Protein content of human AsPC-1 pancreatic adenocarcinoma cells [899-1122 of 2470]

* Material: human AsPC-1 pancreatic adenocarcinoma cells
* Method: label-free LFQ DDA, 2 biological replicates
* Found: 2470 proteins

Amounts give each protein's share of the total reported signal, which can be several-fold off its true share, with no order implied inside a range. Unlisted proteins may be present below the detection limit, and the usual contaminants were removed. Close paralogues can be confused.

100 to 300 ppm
symbol	accession	protein
ACIN1	Q9UKV3	Apoptotic chromatin condensation inducer in the nucleus
ACOT9	Q9Y305	Acyl-coenzyme A thioesterase 9, mitochondrial
ACP1	P24666	Low molecular weight phosphotyrosine protein phosphatase
ADAM10	O14672	Disintegrin and metalloproteinase domain-containing protein 10
ADAR	P55265	Double-stranded RNA-specific adenosine deaminase
AIP	O00170	AH receptor-interacting protein
ALDH3A2	P51648	Aldehyde dehydrogenase family 3 member A2
ALDH7A1	P49419	Alpha-aminoadipic semialdehyde dehydrogenase
ANXA13	P27216	Annexin A13
API5	Q9BZZ5	Apoptosis inhibitor 5
ATL3	Q6DD88	Atlastin-3
ATP2B4	P23634	Plasma membrane calcium-transporting ATPase 4
ATP5ME	P56385	ATP synthase F(0) complex subunit e, mitochondrial
ATP6V1A	P38606	V-type proton ATPase catalytic subunit A
ATXN2L	Q8WWM7	Ataxin-2-like protein
BDH1	Q02338	D-beta-hydroxybutyrate dehydrogenase, mitochondrial
BLVRA	P53004	Biliverdin reductase A
BSG	P35613	Basigin
BZW2	Q9Y6E2	eIF5-mimic protein 1
CAB39	Q9Y376	Calcium-binding protein 39
CD9	P21926	CD9 antigen
CDK1	P06493	Cyclin-dependent kinase 1
CLIC4	Q9Y696	Chloride intracellular channel protein 4
CLINT1	Q14677	Clathrin interactor 1
COX6B1	P14854	Cytochrome c oxidase subunit 6B1
CPNE3	O75131	Copine-3
CTBP1	Q13363	C-terminal-binding protein 1
CTSC	P53634	Dipeptidyl peptidase 1
CYRIB	Q9NUQ9	CYFIP-related Rac1 interactor B
DARS2	Q6PI48	Aspartate--tRNA ligase, mitochondrial
DNAJB1	P25685	DnaJ homolog subfamily B member 1
DYNC1I2	Q13409	Cytoplasmic dynein 1 intermediate chain 2
EDF1	O60869	Endothelial differentiation-related factor 1
EHD4	Q9H223	EH domain-containing protein 4
EPHA2	P29317	Ephrin type-A receptor 2
ERLIN2	O94905	Erlin-2
ERP44	Q9BS26	Endoplasmic reticulum resident protein 44
FARSA	Q9Y285	Phenylalanine--tRNA ligase alpha subunit
FLII	Q13045	Protein flightless-1 homolog
GALE	Q14376	UDP-glucose 4-epimerase
GNAI1	P63096	Guanine nucleotide-binding protein G(i) subunit alpha-1
GNAS	P63092	Guanine nucleotide-binding protein G(s) subunit alpha isoforms short
GPRC5A	Q8NFJ5	Retinoic acid-induced protein 3
HDAC1	Q13547	Histone deacetylase 1
INF2	Q27J81	Inverted formin-2
IPO7	O95373	Importin-7
ITGA6	P23229	Integrin alpha-6
ITGAV	P06756	Integrin alpha-V
KLC1	Q07866	Kinesin light chain 1
LRRC47	Q8N1G4	Leucine-rich repeat-containing protein 47
LYZ	P61626	Lysozyme C
MPST	P25325	3-mercaptopyruvate sulfurtransferase
MTDH	Q86UE4	Protein LYRIC
MTPN	P58546	Myotrophin
MYO1A	Q9UBC5	Unconventional myosin-Ia
NAP1L4	Q99733	Nucleosome assembly protein 1-like 4
NIBAN2	Q96TA1	Protein Niban 2
NT5C3A	Q9H0P0	Cytosolic 5'-nucleotidase 3A
PCMT1	P22061	Protein-L-isoaspartate(D-aspartate) O-methyltransferase
PECR	Q9BY49	Peroxisomal trans-2-enoyl-CoA reductase
PFDN6	O15212	Prefoldin subunit 6
PFKL	P17858	ATP-dependent 6-phosphofructokinase, liver type
PGAM5	Q96HS1	Serine/threonine-protein phosphatase PGAM5, mitochondrial
PKN2	Q16513	Serine/threonine-protein kinase N2
PPP2R2A	P63151	Serine/threonine-protein phosphatase 2A 55 kDa regulatory subunit B alpha isoform
PRKAR2A	P13861	cAMP-dependent protein kinase type II-alpha regulatory subunit
PSMB2	P49721	Proteasome subunit beta type-2
PSMB3	P49720	Proteasome subunit beta type-3
PSMB5	P28074	Proteasome subunit beta type-5
PSMB7	Q99436	Proteasome subunit beta type-7
PSMC1	P62191	26S proteasome regulatory subunit 4
PSMD1	Q99460	26S proteasome non-ATPase regulatory subunit 1
RAB5C	P51148	Ras-related protein Rab-5C
RAD50	Q92878	DNA repair protein RAD50
RBBP4	Q09028	Histone-binding protein RBBP4
RCC2	Q9P258	Protein RCC2
RPL19	P84098	Large ribosomal subunit protein eL19
RPL34	P49207	Large ribosomal subunit protein eL34
RPL36AL/RPL36A	Q969Q0	Ribosomal protein eL42-like
SAFB	Q15424	Scaffold attachment factor B1
SART3	Q15020	Spliceosome associated factor 3, U4/U6 recycling protein
SFXN3	Q9BWM7	Sideroflexin-3
SLC25A6	P12236	ADP/ATP translocase 3
SLC2A1	P11166	Solute carrier family 2, facilitated glucose transporter member 1
SMS	P52788	Spermine synthase
SNRPD1	P62314	Small nuclear ribonucleoprotein Sm D1
SNX12	Q9UMY4	Sorting nexin-12
STAM	Q92783	Signal transducing adapter molecule 1
STRAP	Q9Y3F4	Serine-threonine kinase receptor-associated protein
SYPL1	Q16563	Synaptophysin-like protein 1
TFG	Q92734	Protein TFG
TIAL1	Q01085	Nucleolysin TIAR
TMED10	P49755	Transmembrane emp24 domain-containing protein 10
TMOD3	Q9NYL9	Tropomodulin-3
TRA2B	P62995	Transformer-2 protein homolog beta
TSPAN1	O60635	Tetraspanin-1
TTN	Q8WZ42	Titin
TWF2	Q6IBS0	Twinfilin-2
U2AF1	Q01081	Splicing factor U2AF 35 kDa subunit
UBAP2L	Q14157	Ubiquitin-associated protein 2-like
UGGT1	Q9NYU2	UDP-glucose:glycoprotein glucosyltransferase 1
UQCRH	P07919	Cytochrome b-c1 complex subunit 6, mitochondrial
VAMP8	Q9BV40	Vesicle-associated membrane protein 8
VAPA	Q9P0L0	Vesicle-associated membrane protein-associated protein A

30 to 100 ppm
gene	accession	protein name
ABCD3	P28288	ATP-binding cassette sub-family D member 3
ACBD3	Q9H3P7	Golgi resident protein GCP60
ACOT7	O00154	Cytosolic acyl coenzyme A thioester hydrolase
ACSL3	O95573	Fatty acid CoA ligase Acsl3
ADD1	P35611	Alpha-adducin
AFG3L2	Q9Y4W6	Mitochondrial inner membrane m-AAA protease component AFG3L2
AGPS	O00116	Alkyldihydroxyacetonephosphate synthase, peroxisomal
AIMP2	Q13155	Aminoacyl tRNA synthase complex-interacting multifunctional protein 2
AK1	P00568	Adenylate kinase isoenzyme 1
ATP1B1	P05026	Sodium/potassium-transporting ATPase subunit beta-1
ATP1B3	P54709	Sodium/potassium-transporting ATPase subunit beta-3
C8orf82	Q6P1X6	UPF0598 protein C8orf82
CARS1	P49589	Cysteine--tRNA ligase, cytoplasmic
CCN1	O00622	CCN family member 1
CHD4	Q14839	Chromodomain-helicase-DNA-binding protein 4
CLTB	P09497	Clathrin light chain B
COX6A1	P12074	Cytochrome c oxidase subunit 6A1, mitochondrial
CSNK2A1/CSNK2A3	P68400	Casein kinase II subunit alpha
CSNK2B	P67870	Casein kinase II subunit beta
CTNNB1	P35222	Catenin beta-1
CUL4B	Q13620	Cullin-4B
DBN1	Q16643	Drebrin
DDX21	Q9NR30	Nucleolar RNA helicase 2
DDX42	Q86XP3	ATP-dependent RNA helicase DDX42
DNAJA3	Q96EY1	DnaJ homolog subfamily A member 3, mitochondrial
DNAJC9	Q8WXX5	DnaJ homolog subfamily C member 9
DNPEP	Q9ULA0	Aspartyl aminopeptidase
DNPH1	O43598	5-hydroxymethyl-dUMP N-hydrolase
DOCK5	Q9H7D0	Dedicator of cytokinesis protein 5
DYNLRB1/DYNLRB2	Q9NP97	Dynein light chain roadblock-type 1
EIF2AK2	P19525	Interferon-induced, double-stranded RNA-activated protein kinase
EIF3K	Q9UBQ5	Eukaryotic translation initiation factor 3 subunit K
EIF3M	Q7L2H7	Eukaryotic translation initiation factor 3 subunit M
EPS8	Q12929	Epidermal growth factor receptor kinase substrate 8
EPS8L2	Q9H6S3	Epidermal growth factor receptor kinase substrate 8-like protein 2
FAH	P16930	Fumarylacetoacetase
FEN1	P39748	Flap endonuclease 1
FXR1	P51114	RNA-binding protein FXR1
GMPS	P49915	GMP synthase [glutamine-hydrolyzing]
GRPEL1	Q9HAV7	GrpE protein homolog 1, mitochondrial
HCFC1	P51610	Host cell factor 1
HEXB	P07686	Beta-hexosaminidase subunit beta
HINT2	Q9BX68	Adenosine 5'-monophosphoramidase HINT2
HLA-A	P04439	HLA class I histocompatibility antigen, A alpha chain
IDE	P14735	Insulin-degrading enzyme
IDH3A	P50213	Isocitrate dehydrogenase [NAD] subunit alpha, mitochondrial
IGF2BP2	Q9Y6M1	Insulin-like growth factor 2 mRNA-binding protein 2
LSM3	P62310	U6 snRNA-associated Sm-like protein LSm3
LSM6	P62312	U6 snRNA-associated Sm-like protein LSm6
MAGOH	P61326	Protein mago nashi homolog
MANF	P55145	Mesencephalic astrocyte-derived neurotrophic factor
MAOB	P27338	Amine oxidase [flavin-containing] B
MAP2K2	P36507	Dual specificity mitogen-activated protein kinase kinase 2
MAPK1	P28482	Mitogen-activated protein kinase 1
MARCKSL1	P49006	MARCKS-related protein
MCM2	P49736	DNA replication licensing factor MCM2
METAP2	P50579	Methionine aminopeptidase 2
MYO1B	O43795	Unconventional myosin-Ib
NAPRT	Q6XQN6	Nicotinate phosphoribosyltransferase
NARS1	O43776	Asparagine--tRNA ligase, cytoplasmic
NCEH1	Q6PIU2	Neutral cholesterol ester hydrolase 1
NCKAP1	Q9Y2A7	Nck-associated protein 1
NIT2	Q9NQR4	Omega-amidase NIT2
NUP93	Q8N1F7	Nuclear pore complex protein Nup93
OPLAH	O14841	5-oxoprolinase
OSBP	P22059	Oxysterol-binding protein 1
PABPC4	Q13310	Polyadenylate-binding protein 4
PACSIN2	Q9UNF0	Protein kinase C and casein kinase substrate in neurons protein 2
PAFAH1B1	P43034	Platelet-activating factor acetylhydrolase IB subunit beta
PCYOX1	Q9UHG3	Prenylcysteine oxidase 1
PDCD5	O14737	Programmed cell death protein 5
PDXDC1	Q6P996	Pyridoxal-dependent decarboxylase domain-containing protein 1
PEPD	P12955	Xaa-Pro dipeptidase
PFKM	P08237	ATP-dependent 6-phosphofructokinase, muscle type
PITRM1	Q5JRX3	Presequence protease, mitochondrial
PML	P29590	Protein PML
PPIF	P30405	Peptidyl-prolyl cis-trans isomerase F, mitochondrial
PPP1R7	Q15435	Protein phosphatase 1 regulatory subunit 7
PRKCA	P17252	Protein kinase C alpha type
PSMD12	O00232	26S proteasome non-ATPase regulatory subunit 12
PSMD8	P48556	26S proteasome non-ATPase regulatory subunit 8
PTPN11	Q06124	Tyrosine-protein phosphatase non-receptor type 11
PYCARD	Q9ULZ3	Apoptosis-associated speck-like protein containing a CARD
PYCR1	P32322	Pyrroline-5-carboxylate reductase 1, mitochondrial
RBBP7	Q16576	Histone-binding protein RBBP7
RPL14	P50914	Large ribosomal subunit protein eL14
RPS15	P62841	Small ribosomal subunit protein uS19
RTN3	O95197	Reticulon-3
SEC13	P55735	Protein SEC13 homolog
SEC23A	Q15436	Protein transport protein Sec23A
SEC24C	P53992	Protein transport protein Sec24C
SEPTIN10	Q9P0V9	Septin-10
SKP1	P63208	S-phase kinase-associated protein 1
SLC25A11	Q02978	Mitochondrial 2-oxoglutarate/malate carrier protein
SNX3	O60493	Sorting nexin-3
SORD	Q00796	Sorbitol dehydrogenase
SPINT2	O43291	Kunitz-type protease inhibitor 2
SPON1	Q9HCB6	Spondin-1
SRP72	O76094	Signal recognition particle subunit SRP72
SRRM2	Q9UQ35	Serine/arginine repetitive matrix protein 2
STAU1	O95793	Double-stranded RNA-binding protein Staufen homolog 1
STK24	Q9Y6E0	Serine/threonine-protein kinase 24
STK39	Q9UEW8	STE20/SPS1-related proline-alanine-rich protein kinase
STOML2	Q9UJZ1	Stomatin-like protein 2, mitochondrial
SUGT1	Q9Y2Z0	Protein SGT1 homolog
TAOK3	Q9H2K8	Serine/threonine-protein kinase TAO3
TCOF1	Q13428	Treacle protein
THOP1	P52888	Thimet oligopeptidase
TICAM2/TMED7	Q86XR7	TIR domain-containing adapter molecule 2
TIMM8A	O60220	Mitochondrial import inner membrane translocase subunit Tim8 A
TKFC	Q3LXA3	Triokinase/FMN cyclase
TOMM70	O94826	Mitochondrial import receptor subunit TOM70
TSFM	P43897	Elongation factor Ts, mitochondrial
TSPAN8	P19075	Tetraspanin-8
UBA2	Q9UBT2	SUMO-activating enzyme subunit 2
UBE2K	P61086	Ubiquitin-conjugating enzyme E2 K
UBQLN1	Q9UMX0	Ubiquilin-1
UQCRFS1/UQCRFS1P1	P47985	Cytochrome b-c1 complex subunit Rieske, mitochondrial
VAMP2	P63027	Vesicle-associated membrane protein 2
XPNPEP1	Q9NQW7	Xaa-Pro aminopeptidase 1